# Saccharomyces cerevisiae TRAPP-associated protein TCA17 (TCA17)

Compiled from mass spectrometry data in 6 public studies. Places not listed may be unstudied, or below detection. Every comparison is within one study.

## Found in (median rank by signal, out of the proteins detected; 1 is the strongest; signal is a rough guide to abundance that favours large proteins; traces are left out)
• cultured cells	#2500 of 4100 (4 studies, 1200 to 2900)

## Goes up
• 42 °C for 30 min vs 25 °C, control strain [Saccharomyces cerevisiae anchor-away strain cells]: 1.7x (n=3)
• 2 h recovery vs YPE growth, wild type [Saccharomyces cerevisiae cells]: 2x (n=3)